Plasmanylethanolamine desaturase 1 (PEDS1), Homo sapiens [A5PLL7]

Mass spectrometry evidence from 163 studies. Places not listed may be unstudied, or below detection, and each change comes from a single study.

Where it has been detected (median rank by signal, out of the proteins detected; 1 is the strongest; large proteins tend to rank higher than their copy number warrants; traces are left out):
* PSN1 cells	#1400 of 8900 (1 study)
* NCI-H929 cells	#1700 of 8500 (1 study)
* organotypic epidermis	#2100 of 6700 (1 study)
* KYSE-270 cells	#2500 of 8300 (1 study)
* VM-Cub-1 cells	#1300 of 2400 (1 study)
* SCC-25 cells	#1600 of 3300 (1 study)
* glioblastoma cells	#2300 of 6700 (2 studies, 1900 to 2700)
* bone marrow stromal stem cells	#1800 of 3700 (1 study)
* placenta barrier model	#2500 of 7000 (1 study)
* coronary artery endothelial cells	#1700 of 3100 (1 study)
* urothelial tumor cells	#1900 of 3700 (1 study)
* HSC-6 cells	#1800 of 3200 (1 study)
* mesenchymal stem cells	#2100 of 4500 (2 studies, 1300 to 2900)
* WI-38 cells	#1600 of 2500 (1 study)
* limbal epithelial stem cells	#2100 of 4100 (1 study)
* urothelial tumoroids	#2000 of 3800 (1 study)
* iPSC-derived endothelial cells	#2800 of 6700 (1 study)
* BxPC-3 cells	#2000 of 3400 (2 studies, 1800 to 2100)
* jejunal enteroids	#2800 of 6700 (1 study)
* internal thoracic artery endothelial cells	#1900 of 3000 (1 study)
* HUVEC	#3100 of 7500 (4 studies, 1900 to 5500)
* kidney endothelial cells	#3500 of 8500 (1 study)
* lung endothelial cells	#3500 of 8500 (1 study)
* astrocytes (Homo sapiens with Human immunodeficiency virus 1 with Severe acute respiratory syndrome coronavirus 2)	#2800 of 5600 (1 study)
* blood outgrowth endothelial cells	#3500 of 8300 (1 study)
* pericytes	#3100 of 6500 (1 study)
* astrocytes	#2900 of 5600 (1 study)
* aortic endothelial cells	#3600 of 8600 (1 study)
* bronchial epithelial cells (Homo sapiens with Severe acute respiratory syndrome coronavirus 2)	#2900 of 5400 (1 study)
* brain endothelial cells	#3600 of 8500 (1 study)
* cardiac endothelial cells	#3600 of 8400 (1 study)
* AC16 cells	#3200 of 6500 (2 studies, 3000 to 3400)
* Ishikawa cells	#2900 of 5400 (2 studies, 1600 to 4300)
* sperm	#3300 of 6800 (2 studies, 2800 to 3700)
* cardiac fibroblasts	#2600 of 3900 (1 study)
* OECM-1 cells	#3400 of 6700 (1 study)
* SK-MEL-28 cells	#4300 of 11000 (1 study)
* SU.86.86 cells	#3700 of 7900 (1 study)
* THP-1 macrophages	#3100 of 5600 (3 studies, 1700 to 4600)
* PC-3 cells	#3200 of 5800 (2 studies, 2100 to 4300)
* KM12 cells	#3500 of 6700 (1 study)
* astrocytes (Homo sapiens with Severe acute respiratory syndrome coronavirus 2)	#3200 of 5600 (1 study)
* bronchial epithelial cells	#3100 of 5500 (1 study)
* A431 cells	#3400 of 6200 (2 studies, 1600 to 5200)
* dermal fibroblasts	#3200 of 5700 (3 studies, 1900 to 4400)
* LM3 cells	#3100 of 5300 (1 study)
* HT-29 cells	#3500 of 6700 (2 studies, 1200 to 5900)
* bronchial epithelial cells (Homo sapiens with Severe acute respiratory syndrome-related coronavirus)	#3200 of 5400 (1 study)
* AGS cells	#3200 of 5300 (3 studies, 2900 to 3800)
* JJN-3 cells	#4000 of 8400 (1 study)
* skin organoid epidermis	#3700 of 7100 (1 study)
* pericytes (Homo sapiens with Human immunodeficiency virus 1 with Severe acute respiratory syndrome coronavirus 2)	#3600 of 6500 (1 study)
* OV231 cells	#3800 of 7200 (1 study)
* brain microvascular endothelial cells	#3500 of 5900 (2 studies, 2300 to 4600)
* monocyte-derived macrophages	#3400 of 5800 (3 studies, 2400 to 4000)
* MCF7 cells	#3900 of 7200 (3 studies, 3700 to 4600)
* microglia	#3900 of 7200 (1 study)
* THP-1 cells	#3400 of 5300 (2 studies, 2900 to 3900)
* EA.hy926 cells	#4100 of 7900 (2 studies, 3800 to 4500)
* proximal tubular epithelial cells	#3700 of 6400 (1 study)
* OVCAR-3 cells	#4300 of 8700 (2 studies, 1900 to 6700)
* SK-OV-3 cells	#3200 of 4800 (1 study)
* SUM159PT cells	#3500 of 5600 (1 study)
* BT-474 cells	#4200 of 7700 (2 studies, 3100 to 5300)
* pericytes (Homo sapiens with Severe acute respiratory syndrome coronavirus 2)	#3800 of 6500 (1 study)
* fibroblasts	#4200 of 7600 (1 study)
* umbilical vein endothelial cells	#3800 of 6300 (2 studies, 3200 to 4400)
* endothelial colony forming cells	#4400 of 8300 (1 study)
* TT cells	#4400 of 8100 (1 study)
* SW1990 cells	#4100 of 7000 (1 study)
* hepatic stellate cells	#3900 of 6400 (1 study)
* PEO1 cells	#3900 of 6300 (1 study)
* EBC-1 cells	#4100 of 7100 (1 study)
* cultured breast cell line	#4100 of 6900 (1 study)
* Huh7 cells	#3800 of 6000 (2 studies, 2800 to 4800)
* liver endothelial cells	#4600 of 8400 (1 study)
* Calu-3 cells (Homo sapiens with Severe acute respiratory syndrome coronavirus 2)	#3800 of 5700 (2 studies, 2600 to 5100)
* PANC-1 cells	#4700 of 8400 (1 study)
* valve interstitial cells	#4500 of 7600 (1 study)
* K562 cells	#4400 of 7500 (2 studies, 4300 to 4600)
* colon organoids	#4500 of 7400 (1 study)
* COR-L24 cells	#4900 of 8500 (1 study)
* U2OS cells	#5200 of 9300 (2 studies, 4100 to 6300)
* A549 cells	#5100 of 8800 (2 studies, 4200 to 6000)
* CD4+ T cells	#4800 of 7700 (1 study)
* HEK293T cells	#5000 of 8500 (2 studies, 4900 to 5200)
* A-498 cells	#4700 of 7400 (1 study)
* induced pluripotent stem cells	#4900 of 8000 (4 studies, 4300 to 5400)
* SW480 cells	#4800 of 7500 (2 studies, 3900 to 5700)
* N/TERT-1 keratinocytes	#4600 of 6900 (1 study)
* BE(2)-C cells	#4800 of 7400 (1 study)
* THP-1 macrophages (Homo sapiens with Vaccinia virus)	#4700 of 7200 (1 study)
* 293T cells	#4900 of 7600 (1 study)
* HepG2 cells	#5000 of 7900 (4 studies, 3200 to 6200)
* Huh7 cells (Homo sapiens with Severe acute respiratory syndrome coronavirus 2)	#4900 of 7600 (1 study)
* iPSC-derived neurons	#4900 of 7600 (2 studies, 4800 to 5100)
* MDA-MB-231 cells	#5500 of 9400 (3 studies, 4800 to 6600)
* A549 cells (Homo sapiens with Influenza A virus)	#5200 of 8600 (1 study)
* 1321N1 cells	#5900 of 11000 (1 study)
* Ramos cells	#4700 of 6800 (1 study)
* MCF7 and T47D cells	#5000 of 7400 (1 study)
* 293T cells (Homo sapiens with Severe acute respiratory syndrome coronavirus 2)	#5000 of 7600 (1 study)
* MCF10A cells	#4900 of 7300 (3 studies, 3900 to 6200)
* trophectoderm-like cells	#5400 of 8600 (1 study)
* head and neck squamous cell carcinoma tumor	#5600 of 9200 (1 study)
* HaCaT cells	#5600 of 9000 (2 studies, 5500 to 5700)
* HAP1 cells	#5700 of 9000 (2 studies, 5500 to 5900)
* prostate cancer cells	#5500 of 8400 (2 studies, 4600 to 6400)
* MDA-MB-468 cells	#6300 of 11000 (1 study)
* HEK293 cells	#5500 of 8100 (5 studies, 4700 to 6000)
* Flp-In T-REx 293 cells	#5600 of 8300 (1 study)
* SNU-C5 cells	#5600 of 8000 (1 study)
* SNU-C5 cells (Homo sapiens with Escherichia coli)	#6100 of 9100 (1 study)
* HCT116 cells	#6700 of 11000 (1 study)
* colorectal tumor	#6400 of 10000 (1 study)
* iPSC-derived macrophages	#6100 of 9100 (1 study)
* iPSC-derived cardiomyocytes	#6800 of 11000 (1 study)
* LS180 cells	#6800 of 11000 (1 study)

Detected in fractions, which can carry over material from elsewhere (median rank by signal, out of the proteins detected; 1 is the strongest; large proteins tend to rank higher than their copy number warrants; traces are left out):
* HEK293T cells, REEP5-positive ER membrane vesicles	#990 of 3700 (1 study)
* SK-N-BE(2)-C cells, plasma membrane	#1400 of 4900 (1 study)

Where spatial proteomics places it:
* endoplasmic reticulum membrane	HEK293 cells

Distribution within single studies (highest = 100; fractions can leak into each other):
* thyroid cancer cells 100, upper aerodigestive tract cancer cell lines 71, soft tissue cancer cell lines 51, ovary cancer cell lines 47, down to biliary tract cancer cell lines 14
* HCC1569 cells 100, BT-549 cells 75, SK-BR-3 cells 65, MCF7 cells 62, down to LCC2 cells 44
* HCC1419 cells 100, MDA-MB-157 cells 55, SUM149PT cells 51, HCC1143 cells 50, down to T47D cells 13
* SUM185PE cells 100, HCC2157 cells 55, BT-549 cells 29, HCC1599 cells 22, down to HCC1937 cells 17
* TALL-104 cells 100, CCRF-CEM cells 97, ALL-PO cells 94, RPMI-8402 cells 85, down to COG-LL-394h cells 19
* KYSE-270 cells 100, SU.86.86 cells 53, TT cells 37, COR-L24 cells 25
* HUVEC 100, iPSC-derived endothelial cells 61, induced pluripotent stem cells 25
* CAL-33 cells 100, SK-N-AS cells 19, Jurkat cells 19, HEK293T cells 10
* fractions of HEK293T cells: REEP5-positive ER membrane vesicles 100, microsomes 14, whole 6

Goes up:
* human 1BR3-hTERT immortalized fibroblasts; 6 Gy irradiation (48 h) vs untreated, in PBRM1 knockout cells: 1.5x (n=2)
* human A375 melanoma cells; riboflavin-deficient vs 1 µM riboflavin medium, 144 h: 1.8x (n=5)
* human A549 lung adenocarcinoma cells pre-treated with interferon alpha; RTCB knockout vs non-targeting control, both pre-treated with interferon alpha: quantified only in RTCB KO (n=4)
* human ASC/TERT1 adipose-derived mesenchymal stem cells carrying an empty vector; osteogenic induction for 14 days vs growth medium (day 0), mock control cells: 8.9x (n=3)
* differentiated epithelial cells of human colon organoids grown in vitro vs stem cells of human colon organoids grown in vitro; differentiated cells vs stem cells: 1.9x (n=3)
* cultured human cancer cells carrying mutant p53 R273H; p62 knockdown vs control shRNA: 2.8x (n=2)
* cultured human cancer cells carrying mutant p53 R273H; p53 and p62 double knockdown vs control shRNA: 2x (n=2)
* patient-derived GNS166 glioma stem cells cultured as adherent neural stem cell cultures; 5 µM FRB44 vs untreated: 1.8x (n=4)
* patient-derived GNS166 glioma stem cells cultured as adherent neural stem cell cultures; 5 µM FRB56 vs untreated: 1.8x (n=4)
* human GSC456 glioblastoma stem cells; YRDC knockdown vs control knockdown, both in high threonine medium: 1.5x (n=4)
* human HCT116 colorectal cancer cells; BRG1 knockout after 8 months vs early time point: 1.4x (n=2)
* human HCT116 cells with auxin-inducible degron-tagged UPF1; auxin-induced UPF1 depletion (24 h) vs DMSO: 1.5x (n=4)
* mitoplasts from human HEK293 cells; ATPAF1, ATPAF2 and FMC1 triple knockout vs wild type: 1.8x (n=2)
* human HEK293T cells; chronic heat stress 39 °C for 1 day vs 37 °C, wild type: 1.9x (n=3)
* human HEK293T cells; chronic heat stress 39 °C for 4 days vs 37 °C, wild type: 2.8x (n=3)
* human HEK293T cells; chronic heat stress 39 °C for 4 days vs 37 °C, Hsp90α knockout: 1.7x (n=3)
* human HepG2 hepatoma cells; acetaminophen vs DMSO vehicle: 2x (n=3)
* human HFF-1 foreskin fibroblasts; HCMV infection (48 h) vs mock, in wild-type cells: 2.1x (n=4)
* human HFF-1 foreskin fibroblasts; HCMV infection (72 h) vs mock, in wild-type cells: 1.6x (n=4)
* human HFF-1 foreskin fibroblasts; HCMV infection (48 h) vs mock, in ZAP knockout cells: 1.5x (n=4)
* human HMC3 microglial cells; Torin2 (24 h) vs DMSO: 1.8x (n=3)
* human HT29 colorectal cancer cells; PHD2 and GSTP1 double knockout vs control: 1.8x (n=3)
* human iPSC-derived endothelial cells vs human induced pluripotent stem cells; iPSC-derived endothelial cells (day 21) vs undifferentiated iPSCs: 2.5x (n=3)
* human induced pluripotent stem cells differentiated into keratinocytes in culture; day 17 of differentiation vs day 0: 2.4x (n=5)
* membrane proteins from human lung adenocarcinoma cell lines; CL1-5 cell line vs CL1-0 cell line: 5.7x (n=3)
* early-stage non-small cell lung cancer tumours; squamous cell carcinoma vs adenocarcinoma: 2.1x (n=32)
* human MCF10A cells; TGF-β1 (10 days) vs untreated: 1.8x (n=2)
* human MOLM-14 acute myeloid leukemia cells; 100 nM crenolanib vs DMSO control: 1.4x (n=3)
* human PANC-1 pancreatic cancer cells; RMC-7977 (168 h) vs DMSO: 1.9x (n=3)
* human PaTu-8902 pancreatic cancer cells; 500 nM brequinar (7 days) vs DMSO: 1.5x (n=3)
* human SW1222 colorectal cancer cells; hypoxia vs normoxia, both at pH 7.4: quantified only in hypoxia pH 7.4 (n=3)
* human SW1222 colorectal cancer cells; hypoxia vs normoxia, both at pH 6.4: 2.3x (n=3)
* PMA-differentiated human THP-1 macrophages vs human THP-1 cells; PMA-differentiated M0 macrophages vs undifferentiated THP-1 monocytes: 2.5x (n=3)
* human naive pluripotent stem cells differentiated in 2D culture toward trophectoderm; 2% DMSO vs N2B27 medium without DMSO: 1.6x
* human U251 glioblastoma cells under continuous temozolomide treatment; temozolomide for 6 days vs untreated: 2.5x (n=5)
* human U251 glioblastoma cells under continuous temozolomide treatment; temozolomide for 10 days vs untreated: 1.9x (n=5)
* human U251 glioblastoma cells under continuous temozolomide treatment; temozolomide for 13 days vs untreated: 1.5x (n=5)
* human WI-38 fibroblast cells; aging vs control: 1.7x

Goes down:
* human 22Rv1 prostate cancer cells vs human RWPE-1 benign prostate epithelial cells; 22Rv1 prostate cancer cells vs benign RWPE-1 cells, both in MEM: 3.7x (n=3)
* human BxPC-3 pancreatic ductal adenocarcinoma cells; RS-35d (20 µM, 24 h) vs DMSO vehicle: quantified only in Control (n=3)
* human Calu-3 cells; SARS-CoV-2 infection (24 h) vs mock: 1.4x (n=3)
* human HCC827 lung adenocarcinoma cells; gefitinib-resistant HCC827/GR vs parental HCC827: 2.9x (n=3)
* human HepG2 hepatoma cells; diclofenac plus interleukin-6 vs interleukin-6 alone: 1.8x (n=3)
* human HepG2 hepatoma cells; diclofenac vs DMSO vehicle: 2.3x (n=3)
* human HT-29 colorectal adenocarcinoma cells; 25 µM mitragynine (24 h) vs DMSO vehicle: 1.6x (n=5)
* H9 human embryonic stem cells differentiating into induced neurons by NGN2 induction; day 4 vs day 0 of neuronal differentiation: 1.3x (n=2)
* H9 human embryonic stem cells differentiating into induced neurons by NGN2 induction; day 10 vs day 0 of neuronal differentiation: 1.3x (n=2)
* human iPSC-derived (KOLF2.1J) neurons differentiated for 21 days; HSV-1 (MOI 0.1, 5 days) vs mock infection: 1.6x (n=3)
* human iPSC-derived (KOLF2.1J) neurons differentiated for 21 days; HSV-1 (MOI 1, 5 days) vs mock infection: 1.5x (n=3)
* human jejunal enteroids derived from adult stem cells; apical-out suspension culture vs Matrigel culture, both in differentiation medium for 6 days: 2.2x (n=4)
* human K562 chronic myeloid leukemia cells and their imatinib-resistant derivative ImR; imatinib-resistant ImR vs parental K562, both drug-free: 1.6x (n=4)
* human LNCaP prostate cancer cells vs human RWPE-1 benign prostate epithelial cells; LNCaP prostate cancer cells vs benign RWPE-1 cells, both in MEM: 4.4x (n=3)
* primary human myotubes differentiated in culture from skeletal muscle myoblasts in serum-free medium; day 10 vs day 1 of differentiation, without IGF1: 4.2x (n=4)
* primary human myotubes differentiated in culture from skeletal muscle myoblasts in serum-free medium; day 10 vs day 1 of differentiation, with IGF1: 4.2x (n=4)
* human NCI-H1944 lung adenocarcinoma cells; IFN-γ (24 h) vs no IFN-γ, both with PTP4A1 siRNA: 1.4x (n=3)
* human NCI-H1944 lung adenocarcinoma cells; IFN-γ (48 h) vs no IFN-γ, both with PTP4A1 siRNA: 1.4x (n=3)
* human PC3 prostate cancer cells vs human RWPE-1 benign prostate epithelial cells; PC3 prostate cancer cells vs benign RWPE-1 cells, both in MEM: 1.8x (n=3)
* primary human hepatocytes in culture; diclofenac (6 h) vs untreated: 2.1x (n=3)
* human RWPE-1 benign prostate epithelial cells; KSFM vs MEM culture medium in RWPE-1 cells: 1.7x (n=3)
* in vitro differentiated human SGBS adipocytes; 10 µM TBBPA vs DMSO (4 days): 2x (n=4)
* in vitro differentiated human SGBS adipocytes; rosiglitazone vs DMSO (8 days): 1.5x (n=3)
* in vitro differentiated human SGBS adipocytes; 10 µM TBBPA vs DMSO (8 days): 3x (n=4)
* in vitro differentiated human SGBS adipocytes; 10 µM TCBPA vs DMSO (8 days): 2.2x (n=4)

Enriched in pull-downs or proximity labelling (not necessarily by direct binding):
* anti-FLAG pull-downs from human Huh7 cells expressing FLAG-tagged dengue virus envelope protein; wild-type envelope pull-down vs control pull-down: quantified only in Huh7 WT E (n=3)
* anti-FLAG pull-downs from human Huh7 cells expressing FLAG-tagged dengue virus envelope protein; E273T envelope pull-down vs control pull-down: quantified only in Huh7 E273T (n=3)

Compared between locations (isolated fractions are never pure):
* Homo sapiens; hepatic stellate cells vs hepatocytes: quantified only in Stellate cells (n=3)
* Homo sapiens; HUVECs vs iPSCs: 4x higher (n=3)